# Methanococcus maripaludis rpl6, Large ribosomal subunit protein uL6

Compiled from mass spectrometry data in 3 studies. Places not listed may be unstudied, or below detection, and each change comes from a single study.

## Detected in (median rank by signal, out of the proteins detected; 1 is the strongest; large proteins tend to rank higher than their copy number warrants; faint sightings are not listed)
cultured cells [no. 78 of 730 (3 studies, 68 to 100)]
cultured cells (Methanococcus maripaludis with Desulfovibrio vulgaris) [no. 270 of 3000 (1 study)]

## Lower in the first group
HR2 coculture sample 1000 vs ancestral coculture, in syntrophic coculture of Methanococcus maripaludis and Desulfovibrio vulgaris: 2.2-fold (n=5)